## RPL19 – Large ribosomal subunit protein eL19, Homo sapiens (entries 1 to 245 of 1225)

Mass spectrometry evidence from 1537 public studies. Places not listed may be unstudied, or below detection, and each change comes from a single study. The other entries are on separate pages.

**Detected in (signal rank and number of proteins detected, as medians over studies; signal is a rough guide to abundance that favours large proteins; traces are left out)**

* hematopoietic stem cells  #25 of 3500 (1 study)
* SK-MEL-147 cells  #44 of 8000 (1 study)
* pelvis bone marrow  #39 of 5500 (1 study)
* BLM cells  #48 of 7700 (1 study)
* imBMEP-A cells  #33 of 3500 (1 study)
* VL-17A cells  #47 of 6100 (1 study)
* H460 cells  #52 of 4800 (2 studies, 47 to 56)
* SK-MEL-2 cells  #66 of 6600 (1 study)
* LPS141 cells  #68 of 6600 (1 study)
* MUTZ-3 cells  #56 of 4200 (1 study)
* Flp-In 293 cells  #80 of 7700 (1 study)
* HEK293 Flp-In cells  #84 of 8400 (1 study)
* embryo  #32 of 1200 (1 study)
* limbal epithelial stem cells  #67 of 4100 (1 study)
* 143B cells  #75 of 4500 (1 study)
* vertebra bone marrow  #88 of 5400 (1 study)
* AC16 cells  #100 of 6500 (2 studies, 74 to 130)
* brain endothelial cells  #120 of 8500 (1 study)
* kidney endothelial cells  #120 of 8500 (1 study)
* LN-18 cells  #62 of 2300 (1 study)
* lymphoma cell lines  #130 of 9100 (1 study)
* KCNR cells  #130 of 8700 (1 study)
* Huh7 cells (Homo sapiens with Zika virus)  #61 of 1800 (1 study)
* rectal cancer  #91 of 4000 (1 study)
* pericytes  #120 of 6500 (1 study)
* H1944 cells  #76 of 2700 (1 study)
* NCI-H2030 cells  #110 of 5600 (2 studies, 66 to 160)
* BE(2)-C cells  #110 of 5400 (2 studies, 75 to 150)
* endothelial colony forming cells  #140 of 8300 (1 study)
* pericytes (Homo sapiens with Human immunodeficiency virus 1 with Severe acute respiratory syndrome coronavirus 2)  #130 of 6500 (1 study)
* SK-HEP-1 cells  #95 of 3600 (1 study)
* pluripotent stem cells  #120 of 5600 (1 study)
* Huh7 cells (Homo sapiens with Poliovirus)  #71 of 1800 (1 study)
* liver endothelial cells  #160 of 8400 (1 study)
* H9 embryonic stem cells  #120 of 4600 (1 study)
* MAST109 cells  #160 of 8700 (1 study)
* HMy2.C1R cells  #160 of 7700 (1 study)
* blood outgrowth endothelial cells  #160 of 8300 (1 study)
* OMM2.5 cells  #100 of 3400 (1 study)
* maternal-fetal contact region  #63 of 1200 (1 study)
* HEL cells  #140 of 5500 (1 study)
* colon cancer cells  #140 of 6100 (1 study)
* lung endothelial cells  #170 of 8500 (1 study)
* H1975 cells  #100 of 3000 (1 study)
* Merkel cell carcinoma xenograft tumor (Homo sapiens with Mus musculus)  #190 of 11000 (1 study)
* SK-N-BE(2)-C cells  #130 of 4700 (1 study)
* Mast97 cells  #180 of 8700 (1 study)
* MD55A3 cells  #170 of 7700 (1 study)
* microglia  #170 of 7200 (1 study)
* NCI-H23 cells  #150 of 5400 (2 studies, 130 to 160)
* 293T cells (Homo sapiens with Severe acute respiratory syndrome coronavirus 2)  #180 of 7600 (1 study)
* A2780 cells  #160 of 6100 (4 studies, 130 to 1200)
* pericytes (Homo sapiens with Severe acute respiratory syndrome coronavirus 2)  #170 of 6500 (1 study)
* gingival epithelial cells  #71 of 1100 (1 study)
* exocrine pancreas  #160 of 5800 (2 studies, 100 to 220)
* HEK293T cells (Homo sapiens with Human immunodeficiency virus 1)  #62 of 800 (1 study)
* cholangiocytes  #190 of 7500 (1 study)
* SCC61 cells  #130 of 3300 (1 study)
* Panc 10.05 cells  #170 of 5500 (1 study)
* trophectoderm-like cells  #210 of 8600 (1 study)
* ES-2 cells  #160 of 4800 (1 study)
* HEK293A cells  #160 of 4400 (1 study)
* Calu-3 cells  #200 of 7400 (2 studies, 45 to 360)
* intermediate monocytes  #150 of 4100 (1 study)
* OVCAR-8 cells  #190 of 6000 (3 studies, 160 to 860)
* LUHMES cells  #160 of 4700 (2 studies, 150 to 180)
* EGI-1 cells  #180 of 5800 (1 study)
* HAP1 cells  #200 of 7000 (12 studies, middle half 150 to 600)
* IGROV1 cells  #170 of 5200 (1 study)
* cardiac endothelial cells  #220 of 8400 (1 study)
* astrocytes (Homo sapiens with Severe acute respiratory syndrome coronavirus 2)  #180 of 5600 (1 study)
* LP-1 cells  #220 of 8100 (1 study)
* A549 cells (Homo sapiens with Influenza A virus)  #210 of 7100 (4 studies, 120 to 360)
* HEK293T cells (Homo sapiens with Human immunodeficiency virus 2)  #71 of 820 (1 study)
* CD4+ CAR-T cells  #180 of 5100 (1 study)
* astrocytes (Homo sapiens with Human immunodeficiency virus 1 with Severe acute respiratory syndrome coronavirus 2)  #190 of 5600 (1 study)
* RD cells  #220 of 7700 (2 studies, 120 to 330)
* CuFi-5 cells  #150 of 3700 (1 study)
* A549-ACE2 cells (Homo sapiens with Severe acute respiratory syndrome-related coronavirus)  #190 of 5700 (1 study)
* LNCaP AI cells  #210 of 6700 (1 study)
* Huh7 xenograft tumor (Homo sapiens with Mus musculus)  #170 of 4400 (1 study)
* spleen  #150 of 3200 (1 study)
* HMEC-1 cells  #150 of 3300 (1 study)
* OPM-2 cells  #240 of 8100 (1 study)
* JSQ-3 cells  #150 of 3300 (1 study)
* NIH:OVCAR-3 cells  #180 of 4900 (1 study)
* induced regulatory T cells  #160 of 3500 (1 study)
* activated CD4+ T cells  #160 of 3400 (1 study)
* low-grade serous ovarian carcinoma cell lines  #200 of 5500 (1 study)
* melanoma tumor  #140 of 2700 (1 study)
* HT-29 cells  #230 of 7100 (6 studies, 55 to 1200)
* SD-1 cells  #210 of 5700 (1 study)
* transplanted colon organoids  #190 of 4700 (1 study)
* iPSC-derived endothelial cells  #230 of 6700 (1 study)
* HT-1080 cells  #200 of 5000 (5 studies, 72 to 740)
* colon goblet cells  #240 of 6800 (1 study)
* SET-2 cells  #220 of 5900 (1 study)
* H1792 cells  #160 of 2900 (1 study)
* Huh7 cells (Homo sapiens with Dengue virus)  #120 of 1800 (1 study)
* NCI-H1975 cells  #220 of 5500 (2 studies, 79 to 360)
* PSN1 cells  #280 of 8900 (1 study)
* OVSAHO cells  #210 of 5000 (1 study)
* amniotic fluid cells  #160 of 2700 (1 study)
* HGEK-16 gingival keratinocytes  #170 of 3100 (1 study)
* MV4-11 cells  #240 of 6300 (6 studies, 96 to 530)
* A375R cells  #220 of 5600 (1 study)
* Jurkat cells  #210 of 5000 (20 studies, middle half 120 to 460)
* KGN cells  #190 of 4100 (3 studies, 160 to 400)
* SK-N-BE(2) cells  #250 of 6600 (2 studies, 120 to 370)
* pheochromocytoma cells  #180 of 3600 (1 study)
* SQ20B cells  #180 of 3200 (1 study)
* olfactory neuroepithelial cells  #170 of 2900 (1 study)
* cancer cell lines  #260 of 6900 (2 studies, 130 to 390)
* glioma stem cells  #260 of 7000 (3 studies, 190 to 680)
* OCI cells  #170 of 2900 (1 study)
* QBI-293 cells  #260 of 7000 (1 study)
* OCI-AML3 cells  #210 of 4300 (3 studies, 180 to 420)
* gingival fibroblasts (Homo sapiens with Human alphaherpesvirus 1)  #230 of 5200 (1 study)
* brain organoids (Homo sapiens with Oropouche virus)  #230 of 5200 (1 study)
* A549-ACE2 cells (Homo sapiens with Severe acute respiratory syndrome coronavirus 2)  #240 of 5700 (3 studies, 210 to 1700)
* skin organoid epidermis  #270 of 7100 (1 study)
* GSC456 glioblastoma stem cells  #270 of 7000 (1 study)
* melanoma  #280 of 7300 (3 studies, 260 to 1100)
* hepatic stellate cells  #260 of 6400 (1 study)
* A549-ACE2 cells  #250 of 5700 (3 studies, 230 to 1600)
* AML cells  #250 of 5800 (4 studies, 180 to 1200)
* skull bone marrow  #220 of 4300 (1 study)
* HGEK-16 gingival keratinocytes (Homo sapiens with Aggregatibacter aphrophilus with Aggregatibacter actinomycetemcomitans)  #190 of 3300 (1 study)
* KM12 cells  #250 of 5500 (2 studies, 240 to 250)
* liver sinusoidal endothelial cells  #280 of 6800 (1 study)
* T24 cells  #220 of 4400 (4 studies, 20 to 910)
* OCI-AML5 cells  #260 of 5900 (1 study)
* DAOY cells  #260 of 5900 (2 studies, 100 to 420)
* HGEK-16 gingival keratinocytes (Homo sapiens with Aggregatibacter aphrophilus)  #200 of 3300 (1 study)
* CHP-212 cells  #150 of 1900 (1 study)
* cultured cancer cells  #310 of 8300 (1 study)
* colorectal adenoma  #250 of 5200 (2 studies, 160 to 340)
* PC-3 and PC-3M cells  #180 of 2600 (1 study)
* bronchial epithelial cells  #210 of 3700 (3 studies, 130 to 490)
* Huh7 cells (Homo sapiens with MERS coronavirus)  #280 of 6900 (1 study)
* astrocytes  #240 of 4800 (2 studies, 210 to 260)
* induced pluripotent stem cells  #290 of 7000 (20 studies, middle half 240 to 650)
* OCI-AML2 cells  #250 of 5200 (2 studies, 180 to 320)
* Calu-3 cells (Homo sapiens with Severe acute respiratory syndrome coronavirus 2)  #300 of 7400 (4 studies, 45 to 540)
* A375 cells  #260 of 5600 (16 studies, middle half 200 to 360)
* aortic endothelial cells  #270 of 6100 (2 studies, 150 to 400)
* Huh7 cells  #280 of 6500 (14 studies, middle half 230 to 330)
* MNT-1 cells  #270 of 5800 (2 studies, 230 to 300)
* H441 cells  #310 of 7700 (2 studies, 240 to 380)
* SIG-M5 cells  #270 of 5800 (1 study)
* SKOV3-IP1 cells  #280 of 6300 (1 study)
* SK-MEL-239 cells  #240 of 4700 (1 study)
* CD34+ hematopoietic stem/progenitor cells  #300 of 7000 (1 study)
* CaOV3 cells  #260 of 5000 (1 study)
* hTERT-BJ-5ta fibroblasts  #170 of 2300 (1 study)
* prostate cancer cells  #300 of 7100 (3 studies, 140 to 360)
* mobilized peripheral blood CD34+ cells  #330 of 8300 (1 study)
* skin dermal-epidermal junction  #110 of 920 (1 study)
* CHME3 cells  #220 of 3800 (1 study)
* A431/CCKBR cells  #220 of 3500 (1 study)
* KURAMOCHI cells  #260 of 5100 (1 study)
* testicular peritubular cells  #190 of 2600 (2 studies, 76 to 300)
* differentiated neural progenitor cells  #280 of 5900 (1 study)
* 293T cells  #270 of 5400 (2 studies, 230 to 310)
* intrahepatic cholangiocarcinoma cell lines  #190 of 2700 (1 study)
* KG-1 cells  #290 of 6000 (1 study)
* neuroepithelial stem cells  #210 of 3200 (1 study)
* HPNE cells  #260 of 4900 (1 study)
* AMO-1 cells  #240 of 3900 (2 studies, 160 to 320)
* H1688 cells  #180 of 2200 (1 study)
* HFF-1 cells (Homo sapiens with Monkeypox virus)  #210 of 3000 (1 study)
* HEK293 cells  #280 of 5500 (52 studies, middle half 150 to 490)
* ERα-CALUX cells  #260 of 4700 (1 study)
* ChiPS4 cells  #240 of 3900 (1 study)
* nasal epithelium ALI culture (Homo sapiens with Severe acute respiratory syndrome coronavirus 2)  #250 of 4300 (1 study)
* SEM cells  #350 of 8100 (1 study)
* HepG2 cells  #290 of 5700 (22 studies, middle half 210 to 730)
* CD8+ CAR-T cells  #310 of 6400 (1 study)
* pancreas  #240 of 3600 (6 studies, 55 to 410)
* WM239A cells  #340 of 7200 (1 study)
* BJ-5ta cells  #320 of 6400 (1 study)
* endometrial organoids  #130 of 1100 (1 study)
* HGEK-16 gingival keratinocytes (Homo sapiens with Aggregatibacter actinomycetemcomitans)  #230 of 3300 (1 study)
* leukemic stem/progenitor cells  #350 of 7800 (1 study)
* UT-7 cells  #300 of 5900 (1 study)
* RKO cells  #290 of 5200 (9 studies, middle half 240 to 370)
* nasal epithelium ALI culture  #260 of 4300 (1 study)
* AML blasts  #300 of 5800 (2 studies, 130 to 480)
* CD8+ T cells  #210 of 2600 (3 studies, 130 to 520)
* naive B cells  #230 of 3300 (2 studies, 170 to 300)
* SH-SY5Y cells  #340 of 7100 (16 studies, middle half 190 to 610)
* MOLM-13 cells  #310 of 5800 (3 studies, 200 to 520)
* WM-266-4 cells  #200 of 2500 (1 study)
* esophageal epithelium  #200 of 2500 (1 study)
* iPSC-derived cardiac cells  #340 of 6800 (1 study)
* breast cell lines  #200 of 2300 (1 study)
* OKF6/TERT1 cells  #260 of 4100 (1 study)
* SK-N-BE(2) cells (Homo sapiens with Human alphaherpesvirus 3)  #300 of 5600 (1 study)
* articular chondrocytes  #260 of 4000 (2 studies, 200 to 320)
* RS4;11 cells  #310 of 5800 (1 study)
* Expi293F cells  #240 of 3400 (1 study)
* SK-BR-3 cells  #310 of 5600 (3 studies, 170 to 840)
* Burkitt lymphoma tumor  #290 of 4900 (1 study)
* SU-DIPGXIII cells  #220 of 2600 (1 study)
* SKM-1 cells  #330 of 6000 (1 study)
* Ramos cells  #280 of 4500 (5 studies, 160 to 580)
* PLB-985 cells  #330 of 5900 (1 study)
* NB4 cells  #300 of 4900 (2 studies, 270 to 330)
* myotubes  #220 of 2500 (3 studies, 120 to 430)
* bone marrow mesenchymal progenitor cells  #250 of 3500 (1 study)
* A549 cells  #340 of 6200 (32 studies, middle half 230 to 850)
* mesenchymal stem cells  #300 of 4800 (4 studies, 160 to 2300)
* OV81.2 cells  #370 of 7200 (1 study)
* gastric cancer cell lines  #380 of 7500 (1 study)
* frontal lobe  #240 of 3000 (1 study)
* DU145 cells  #340 of 6200 (2 studies, 300 to 390)
* HK-2 cells  #300 of 4600 (2 studies, 150 to 440)
* MM.1S cells  #330 of 5600 (8 studies, middle half 200 to 550)
* T-REx-293 cells  #370 of 7100 (2 studies, 110 to 630)
* hESC-derived organoids  #370 of 7200 (1 study)
* DLD-1 cells  #270 of 3800 (9 studies, middle half 200 to 440)
* MIA PaCa-2 cells  #320 of 5100 (13 studies, middle half 150 to 550)
* thymus  #250 of 3100 (1 study)
* SaOS-2 cells  #330 of 5400 (2 studies, 280 to 380)
* SiHa cells (Homo sapiens with Human papillomavirus type 16)  #280 of 3900 (1 study)
* EOL-1 cells  #340 of 5900 (1 study)
* SW1463 cells  #420 of 8600 (1 study)
* MelJuSo cells  #320 of 5000 (2 studies, 280 to 360)
* metastatic pancreatic ductal adenocarcinoma tumor  #380 of 7000 (1 study)
* THP-1 cells (Homo sapiens with Semliki Forest virus)  #320 of 4900 (1 study)
* HUVEC  #350 of 6000 (7 studies, 94 to 1100)
* JeKo-1 cells  #340 of 5500 (1 study)
* GAMG cells  #380 of 7000 (2 studies, 270 to 490)
* VCaP cells  #360 of 6300 (2 studies, 91 to 640)
* Panc-1 cells  #340 of 5600 (8 studies, middle half 280 to 470)
* HEL92.1.7 cells  #350 of 5800 (1 study)
* SK-N-SH cells  #270 of 3300 (1 study)
* ME-1 cells  #350 of 5800 (1 study)
* mesangial cells  #390 of 6800 (1 study)
* naive T cells  #340 of 5400 (1 study)
* N/TERT keratinocytes  #320 of 4700 (1 study)
* kidney organoids  #290 of 3800 (2 studies, 280 to 300)
* C3A cells  #280 of 3400 (1 study)
* SK-N-SH cells (Homo sapiens with West Nile virus)  #270 of 3200 (1 study)
* IMR-90 cells  #410 of 7500 (1 study)